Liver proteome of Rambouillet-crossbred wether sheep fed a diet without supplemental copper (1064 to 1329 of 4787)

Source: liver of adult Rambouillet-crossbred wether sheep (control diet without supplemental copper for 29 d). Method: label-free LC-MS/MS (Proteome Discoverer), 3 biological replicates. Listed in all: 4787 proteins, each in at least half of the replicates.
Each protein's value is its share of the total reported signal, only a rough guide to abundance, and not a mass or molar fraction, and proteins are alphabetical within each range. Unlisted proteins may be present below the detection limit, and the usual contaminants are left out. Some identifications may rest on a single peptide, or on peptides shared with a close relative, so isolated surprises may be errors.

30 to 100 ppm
- AARS (Alanine--tRNA ligase)
- AFG3L2 (AFG3 like matrix AAA peptidase subunit 2)
- ASPDH (Aspartate dehydrogenase domain-containing protein)
- ASPN (Asporin)
- ATP6V1A (H(+)-transporting two-sector ATPase)
- BCO2 (Beta-carotene oxygenase 2)
- C2H9orf64 (Queuosine salvage protein)
- C5IJA1 (small monomeric GTPase)
- C9 (Complement C9)
- CALU (Calumenin)
- CAMK2D (calcium/calmodulin-dependent protein kinase)
- CAPN1 (Calpain 1)
- CAPNS1 (Calpain small subunit 1)
- CAT (Catalase)
- CATH1 (Cathelicidin)
- CCDC47 (PAT complex subunit CCDC47)
- CDK5RAP3 (CDK5 regulatory subunit associated protein 3)
- CFI (Complement factor I)
- COL6A6 (Collagen type VI alpha 6 chain)
- COPS4 (COP9 signalosome complex subunit 4)
- D0VWZ0 (Tubulin alpha chain)
- DCN (Decorin)
- DDRGK1 (DDRGK domain-containing protein 1)
- EIF2AK2 (Eukaryotic translation initiation factor 2 alpha kinase 2)
- EIF3B (Eukaryotic translation initiation factor 3 subunit B)
- EIF3D (Eukaryotic translation initiation factor 3 subunit D)
- EIF3E (Eukaryotic translation initiation factor 3 subunit E)
- EIF3F (Eukaryotic translation initiation factor 3 subunit F)
- EIF3I (Eukaryotic translation initiation factor 3 subunit I)
- EIF5 (Eukaryotic translation initiation factor 5)
- ETNPPL (Ethanolamine-phosphate phospho-lyase)
- FARSB (Phenylalanine--tRNA ligase beta subunit)
- FKBP3 (peptidylprolyl isomerase)
- FOXRED1 (FAD dependent oxidoreductase domain containing 1)
- GCAT (Glycine C-acetyltransferase)
- GLOD4 (Glyoxalase domain-containing protein 4)
- GMFB (Glia maturation factor)
- GMPR2 (GMP reductase)
- GSS (Glutathione synthetase)
- HMBS (hydroxymethylbilane synthase)
- HMOX2 (heme oxygenase (biliverdin-producing))
- HNRNPH1 (heterogeneous nuclear ribonucleoprotein H isoform X2)
- HP1BP3 (Heterochromatin protein 1 binding protein 3)
- HSD17B7 (3beta-hydroxysteroid 3-dehydrogenase)
- IARS1 (isoleucine--tRNA ligase)
- IDE (Insulin degrading enzyme)
- IDO2 (Indoleamine 2,3-dioxygenase 2)
- ILK (Integrin-linked protein kinase)
- JEQ12_000022 (Septin-2)
- JEQ12_000213 (peptidylprolyl isomerase)
- JEQ12_000235 (Putative hydroxypyruvate isomerase)
- JEQ12_000261 (Uroporphyrinogen decarboxylase)
- JEQ12_000643 (glutathione transferase)
- JEQ12_001478 (Dynamin-like 120 kDa protein, mitochondrial)
- JEQ12_001866 (Pyridoxal kinase)
- JEQ12_001868 (Cystatin domain-containing protein)
- JEQ12_002140 (60S ribosomal protein L21)
- JEQ12_002363 (Beta-2-glycoprotein 1)
- JEQ12_002372 (Cyclic nucleotide-binding domain-containing protein)
- JEQ12_002506 (Galectin-3-binding protein)
- JEQ12_002555 (ethanolamine-phosphate cytidylyltransferase)
- JEQ12_002641 (Vesicle-fusing ATPase)
- JEQ12_002736 (Uncharacterized protein)
- JEQ12_002743 (Potassium voltage-gated channel subfamily H member 4)
- JEQ12_002756 (Protein unc-45 homolog B)
- JEQ12_002945 (Nucleoside diphosphate kinase)
- JEQ12_002956 (Dehydrogenase/reductase SDR family member 7B)
- JEQ12_003034 (Protein SCO1 homolog, mitochondrial)
- JEQ12_003098 (Uncharacterized protein)
- JEQ12_003194 (Clustered mitochondria protein homolog)
- JEQ12_003274 (Uncharacterized protein)
- JEQ12_003280 (EXPERA domain-containing protein)
- JEQ12_003410 (RRM domain-containing protein)
- JEQ12_003419 (E3 ubiquitin/ISG15 ligase TRIM25)
- JEQ12_003530 (Sushi domain-containing protein)
- JEQ12_003613 (ABC1 atypical kinase-like domain-containing protein)
- JEQ12_003748 (DnaJ homolog subfamily C member 11)
- JEQ12_003809 (Guanine nucleotide-binding protein G(I)/G(S)/G(T) subunit beta-1)
- JEQ12_003820 (AAA+ ATPase domain-containing protein)
- JEQ12_003942 (Actin-related protein 2/3 complex subunit 5)
- JEQ12_004058 (LIM zinc-binding domain-containing protein)
- JEQ12_004226 (Ras-related protein Rab-18)
- JEQ12_004493 (NSFL1 cofactor p47)
- JEQ12_004792 (FAD-binding PCMH-type domain-containing protein)
- JEQ12_004843 (Malonyl-CoA decarboxylase, mitochondrial)
- JEQ12_004855 (TLDc domain-containing protein)
- JEQ12_004892 (Diphosphomevalonate decarboxylase)
- JEQ12_004934 (DnaJ homolog subfamily A member 2)
- JEQ12_004997 (Carboxylic ester hydrolase)
- JEQ12_005013 (Ubiquinone biosynthesis protein)
- JEQ12_005124 (Flavodoxin-like fold domain-containing protein)
- JEQ12_005531 (RuvB-like helicase)
- JEQ12_005802 (Ig-like domain-containing protein)
- JEQ12_005998 (NACHT domain-containing protein)
- JEQ12_006059 (Uncharacterized protein)
- JEQ12_006379 (Serpin H1)
- JEQ12_006505 (Rho GTPase-activating protein 1)
- JEQ12_006651 (Catenin delta-1)
- JEQ12_006742 (Endoplasmic reticulum-Golgi intermediate compartment protein)
- JEQ12_007198 (Peroxisomal membrane protein 2)
- JEQ12_007328 (L-serine ammonia-lyase)
- JEQ12_007594 (thioredoxin-disulfide reductase)
- JEQ12_007783 (5-formyltetrahydrofolate cyclo-ligase)
- JEQ12_007843 (EF-hand domain-containing protein)
- JEQ12_008027 (Calponin-homology (CH) domain-containing protein)
- JEQ12_008126 (Ig-like domain-containing protein)
- JEQ12_008290 (ADP-ribosylation factor-like protein 8B)
- JEQ12_008324 (PRA1 family protein)
- JEQ12_008434 (non-specific serine/threonine protein kinase)
- JEQ12_008467 (aminomethyltransferase)
- JEQ12_008470 (Glutathione peroxidase)
- JEQ12_008558 (Transporter)
- JEQ12_008598 (Transmembrane protein 43)
- JEQ12_008617 (Uncharacterized protein)
- JEQ12_008650 (Low molecular weight phosphotyrosine protein phosphatase)
- JEQ12_008676 (26S proteasome non-ATPase regulatory subunit 5)
- JEQ12_008705 (Kinesin-like protein)
- JEQ12_008772 (NIPSNAP domain-containing protein)
- JEQ12_009159 (Plasminogen receptor (KT))
- JEQ12_009376 (Carbonyl reductase family member 4)
- JEQ12_009389 (Cytoplasmic FMR1-interacting protein)
- JEQ12_009503 (ATP synthase lipid-binding protein)
- JEQ12_009591 (Uridine phosphorylase)
- JEQ12_009711 (Unconventional myosin-Ib)
- JEQ12_009750 (NADH dehydrogenase [ubiquinone] 1 beta subcomplex subunit 3)
- JEQ12_010052 (Nuclear migration protein nudC)
- JEQ12_010274 (Plectin/S10 N-terminal domain-containing protein)
- JEQ12_010307 (RRM domain-containing protein)
- JEQ12_010371 (Protein canopy homolog 3)
- JEQ12_010525 (Ig-like domain-containing protein)
- JEQ12_010555 (ABC transporter domain-containing protein)
- JEQ12_011147 (Heterogeneous nuclear ribonucleoprotein U-like protein 2)
- JEQ12_011180 (Macro domain-containing protein)
- JEQ12_011289 (Superoxide dismutase copper chaperone)
- JEQ12_011354 (SH3 domain-containing protein)
- JEQ12_011359 (Glutamine-dependent NAD(+) synthetase)
- JEQ12_011370 (Protein TSSC4)
- JEQ12_011438 (NAD-dependent protein deacetylase)
- JEQ12_011653 (Xaa-Pro aminopeptidase 1)
- JEQ12_011692 (Shootin-1)
- JEQ12_011766 (Thioredoxin domain-containing protein)
- JEQ12_012213 (Fumarylacetoacetase-like C-terminal domain-containing protein)
- JEQ12_012218 (NADH dehydrogenase [ubiquinone] 1 beta subcomplex subunit 10)
- JEQ12_012255 (Elongin-B)
- JEQ12_012497 (CDP-diacylglycerol--inositol 3-phosphatidyltransferase)
- JEQ12_012579 (Ribosome maturation protein SBDS)
- JEQ12_012609 (Transducin beta-like protein 2)
- JEQ12_012712 (Myosin motor domain-containing protein)
- JEQ12_012882 (Cytochrome c oxidase subunit 7A2-like, mitochondrial)
- JEQ12_013007 (Peptidyl-prolyl cis-trans isomerase)
- JEQ12_013422 (Mitochondrial-processing peptidase subunit alpha)
- JEQ12_013488 (Serine/threonine-protein phosphatase 2A activator)
- JEQ12_013504 (Uncharacterized protein)
- JEQ12_013578 (Acyl-CoA-binding domain-containing protein 5)
- JEQ12_013800 (Glutathione reductase)
- JEQ12_013989 (EF-hand domain-containing protein)
- JEQ12_014042 (Regulator of microtubule dynamics protein 2)
- JEQ12_014366 (IF rod domain-containing protein)
- JEQ12_014736 (Stabilin-2)
- JEQ12_014750 (10-formyltetrahydrofolate dehydrogenase)
- JEQ12_014822 (Ras-related protein Rab-6A)
- JEQ12_015106 (Bcl-2 Bcl-2 homology region 1-3 domain-containing protein)
- JEQ12_015193 (Alpha-galactosidase)
- JEQ12_015201 (AB hydrolase-1 domain-containing protein)
- JEQ12_015210 (Protein kinase C and casein kinase substrate in neurons protein 2)
- JEQ12_015269 (Sema domain-containing protein)
- JEQ12_015476 (MARVEL domain-containing protein)
- JEQ12_015565 (Glycine--tRNA ligase)
- JEQ12_015566 (gamma-glutamylcyclotransferase)
- JEQ12_015631 (Histone H2A)
- JEQ12_015747 (Myotrophin)
- JEQ12_015759 (Poly [ADP-ribose] polymerase)
- JEQ12_015778 (Acylglycerol kinase, mitochondrial)
- JEQ12_016030 (NADH dehydrogenase [ubiquinone] 1 alpha subcomplex subunit 13)
- JEQ12_016324 (Hsp90 co-chaperone Cdc37)
- JEQ12_016448 (Perilipin)
- JEQ12_016452 (Uncharacterized protein)
- JEQ12_016498 (Nicalin)
- JEQ12_016552 (Long-chain fatty acid transport protein 6)
- JEQ12_016596 (Clathrin light chain)
- JEQ12_016797 (Serine/threonine-protein phosphatase)
- JEQ12_016801 (Protein transport protein Sec24A)
- JEQ12_016840 (Matrin-3)
- JEQ12_016854 (Transcriptional activator protein Pur-alpha)
- JEQ12_017112 (Glutaredoxin-1)
- JEQ12_017116 (Endoplasmic reticulum aminopeptidase 1)
- JEQ12_017238 (3-hydroxybutyrate dehydrogenase type 2)
- JEQ12_017240 (CDGSH iron-sulfur domain-containing protein 2)
- JEQ12_017615 (Major facilitator superfamily (MFS) profile domain-containing protein)
- JEQ12_017663 (Alpha-2-macroglobulin receptor-associated protein)
- JEQ12_018103 (DNA repair protein RAD51 homolog 1)
- JEQ12_018168 (Thioredoxin-related transmembrane protein 1)
- JEQ12_018273 (PCI domain-containing protein)
- JEQ12_018975 (FERM domain-containing protein)
- JEQ12_019268 (DNA helicase)
- JEQ12_019595 (Dehydrogenase/reductase SDR family member on chromosome X)
- JEQ12_020134 (SH3 domain-binding glutamic acid-rich-like protein)
- JEQ12_020214 (Biglycan)
- JEQ12_020330 (Coagulation factor IXa)
- LOC101102156 (Galectin)
- LOC101102413 (Haptoglobin)
- LOC101105383 (Ubiquitin carboxyl-terminal hydrolase)
- LOC101110449 (UDP-glucuronosyltransferase)
- LOC101122788 (UDP-glucuronosyltransferase)
- LPCAT3 (Lysophosphatidylcholine acyltransferase 3)
- LRRC59 (Leucine rich repeat containing 59)
- MAP4 (Microtubule-associated protein)
- MBL2 (Mannose binding lectin 2)
- MECR (Mitochondrial trans-2-enoyl-CoA reductase)
- MGST3 (Microsomal glutathione S-transferase 3)
- NACA (Nascent polypeptide associated complex subunit alpha)
- NDUFB11 (NADH dehydrogenase [ubiquinone] 1 beta subcomplex subunit 11, mitochondrial)
- NDUFB4 (NADH dehydrogenase [ubiquinone] 1 beta subcomplex subunit 4)
- NDUFC2 (NADH dehydrogenase [ubiquinone] 1 subunit C2)
- NDUFS3 (NADH dehydrogenase [ubiquinone] iron-sulfur protein 3, mitochondrial)
- NIPSNAP1 (Nipsnap homolog 1)
- PCBP2 (poly(RC)-binding protein 2 isoform X17)
- PDLIM5 (PDZ and LIM domain 5)
- PDXDC1 (Pyridoxal dependent decarboxylase domain containing 1)
- PITPNB (Phosphatidylinositol transfer protein beta)
- PNPT1 (polyribonucleotide nucleotidyltransferase)
- PON2 (Paraoxonase)
- PRPS1 (Phosphoribosyl pyrophosphate synthetase 1)
- PSMC4 (Proteasome 26S subunit, ATPase 4)
- PSMD12 (Proteasome 26S subunit, non-ATPase 12)
- PSMD14 (Proteasome 26S subunit, non-ATPase 14)
- QARS1 (glutamine--tRNA ligase)
- RAB24 (RAB24, member RAS oncogene family)
- RBP5 (Retinol binding protein 5)
- RMND1 (Required for meiotic nuclear division 1 homolog)
- RPL32 (Ribosomal protein L32)
- RPL36A (Ribosomal protein L36a)
- RPS23 (40S ribosomal protein S23)
- SCD (stearoyl-CoA 9-desaturase)
- SDHC (Succinate dehydrogenase cytochrome b560 subunit, mitochondrial)
- SEC63 (SEC63 homolog, protein translocation regulator)
- SEL1L (SEL1L adaptor subunit of ERAD E3 ubiquitin ligase)
- SEPTIN11 (Septin)
- SGPL1 (Sphingosine-1-phosphate lyase 1)
- SLC25A21 (Solute carrier family 25 member 21)
- SPRYD4 (SPRY domain containing 4)
- SRP72 (Signal recognition particle subunit SRP72)
- ST6GAL1 (Beta-galactosamide alpha-2,6-sialyltranferase 1)
- STAT3 (Signal transducer and activator of transcription)
- STOML2 (Stomatin like 2)
- SUCLA2 (Succinate--CoA ligase)
- SYNCRIP (Synaptotagmin binding cytoplasmic RNA interacting protein)
- TFG (Trafficking from ER to golgi regulator)
- TIMM8A (Mitochondrial import inner membrane translocase subunit)
- TPP1 (Tripeptidyl-peptidase 1)
- TTPA (Alpha-tocopherol transfer protein)
- TWF1 (Twinfilin actin binding protein 1)
- UAP1 (UDP-N-acetylglucosamine pyrophosphorylase 1)
- UBA6 (Ubiquitin like modifier activating enzyme 6)
- UTRN (Utrophin)
- W5NUJ5 (N-ribosyldihydronicotinamide:quinone reductase 2)
- W5NVV2 (Ras-related protein Rab)
- W5P8I4 (selenide, water dikinase)
- W5PJJ7 (NADP-dependent oxidoreductase domain-containing protein)
- W5PLY3 (DnaJ heat shock protein family (Hsp40) member A1)
- W5PXG3 (Cytochrome c oxidase subunit 6C)
- W5PZN2 (C-X-C motif chemokine)
- W5Q6F1 (Starch binding domain 1)
- W5QB30 (Acyl-CoA dehydrogenase family member 10)
- W5QD76 (Uncharacterized protein)
- YARS1 (Tyrosine--tRNA ligase)